Bordetella pertussis BP2806 Magnesium transporter MgtE

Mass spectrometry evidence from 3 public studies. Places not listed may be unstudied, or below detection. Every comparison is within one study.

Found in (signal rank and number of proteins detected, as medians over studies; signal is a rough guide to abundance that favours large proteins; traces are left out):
cultured cells | rank 1000 of 1900 (2 studies, 860 to 1200)

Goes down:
Bordetella pertussis Tohama I cultured in Steiner-Scholte medium | hfq deletion vs wild type, both in iron-depleted medium | quantified only in WT iron-depleted (n=4)
Bordetella pertussis Tohama I cultured in Steiner-Scholte medium | iron-depleted vs iron-replete medium, hfq mutant | quantified only in hfq mutant iron-replete (n=4)